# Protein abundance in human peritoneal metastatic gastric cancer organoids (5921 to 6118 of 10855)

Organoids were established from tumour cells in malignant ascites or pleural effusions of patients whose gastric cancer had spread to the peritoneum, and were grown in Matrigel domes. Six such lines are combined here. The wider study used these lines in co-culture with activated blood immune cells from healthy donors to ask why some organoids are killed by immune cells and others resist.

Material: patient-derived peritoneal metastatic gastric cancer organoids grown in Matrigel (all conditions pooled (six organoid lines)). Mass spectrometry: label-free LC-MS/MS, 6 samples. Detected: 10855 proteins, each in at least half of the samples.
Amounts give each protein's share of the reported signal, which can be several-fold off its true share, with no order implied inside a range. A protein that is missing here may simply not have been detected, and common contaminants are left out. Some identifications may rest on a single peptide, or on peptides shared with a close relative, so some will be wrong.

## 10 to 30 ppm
* ABCC4
* ACTR6
* ACVR1
* ADAMTS15
* ADGRG1
* ADH1C
* ADORA2A
* AGAP3
* ALAS1
* AMACR
* AP1S2
* APOL6
* ARB2A
* ARFGEF3
* ARG1
* ARHGEF10
* ARK2N
* ARPP19
* ATG2A
* ATP11B
* B4GALNT3
* BHMT
* BMPER
* BRAT1
* C1orf226
* CAPN3
* CBLC
* CCNC
* CD109
* CDC26
* CDK8
* CDYL
* CEP41
* CHCHD4
* CHKA
* CLSTN1
* CNOT4
* COL15A1
* COMMD6
* CRYZL1
* CTDSP1
* CTU2
* CYP2D6
* DCDC1
* DCUN1D3
* DLGAP5
* DNAH17
* DOK1
* DTNBP1
* DVL1
* DVL2
* DYM
* EFCAB14
* ENTPD6
* EPB41L4B
* EPG5
* ERAP2
* ERCC1
* EZH2
* FAM185A
* FBXL15
* FBXO30
* FBXO38
* FBXW11
* FCSK
* FHIP2B
* FLYWCH2
* GDPD1
* GFOD2
* GIT2
* GLTP
* GLUL
* GLYCTK
* GMEB1
* GOLGA8A
* GON4L
* GSKIP
* GSTM4
* HAUS6
* HJURP
* HNF1A
* HNF4A
* IFT81
* IGLL5
* INO80C
* IREB2
* ISYNA1
* ITPKC
* KCTD5
* KDF1
* KDM1B
* KHDC4
* KIAA1143
* KNSTRN
* KTI12
* L1RE1
* LLGL1
* MAN2B2
* MAP3K2
* MMP15
* MTERF4
* MYO10
* NAA20
* NAV3
* NDUFAF5
* NEB
* NME6
* NR2C2AP
* NSUN7
* ONECUT3
* P4HTM
* PALLD
* PANK2
* PAXIP1
* PEDS1
* PHKA2
* PIAS1
* PICK1
* PLEKHG6
* PLEKHH1
* PLEKHJ1
* PLLP
* PNISR
* POLR3D
* PON3
* PPP1R18
* PRNP
* PROSER2
* PRPF39
* PRUNE1
* PTK6
* PTPRE
* RABEPK
* RBCK1
* RBM45
* RCSD1
* RGN
* RNF220
* RPP40
* RRN3
* S100A8
* SCN11A
* SELENOK
* SENP1
* SETX
* SFXN5
* SGF29
* SGO1
* SH2D3A
* SIPA1L3
* SIRT6
* SLC25A21
* SLC27A3
* SLC35B3
* SLC39A10
* SLC4A7
* SLC6A6
* SMPD2
* SNAPIN
* SOS2
* SPAST
* SREK1IP1
* SRF
* SRSF8
* STARD9
* STAT2
* STK11IP
* STX10
* SYTL1
* TBC1D13
* TBC1D30
* TEKT2
* TENM2
* TMC7
* TMEM59
* TNFRSF10A
* TNK1
* TRIM27
* TRIM3
* TRIM5
* TSPAN31
* TTLL11
* TXNIP
* TYSND1
* TYW5
* USP4
* UTP23
* VEZT
* VPS8
* WNT3A
* XYLT2
* YIF1B
* ZBTB33
* ZFAND1
* ZMIZ2
* ZMYND11
* ZNF22
* ZNF280C